## Myosin-11 (A0A8D0WK04), Sus scrofa

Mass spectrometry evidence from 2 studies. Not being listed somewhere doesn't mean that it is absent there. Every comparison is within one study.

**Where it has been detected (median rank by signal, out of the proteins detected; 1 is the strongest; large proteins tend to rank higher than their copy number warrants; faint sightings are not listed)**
- small intestine submucosa: rank 8 of 1300 (1 study)
- vocal fold: rank 49 of 1600 (1 study)
- heart: rank 110 of 1400 (1 study)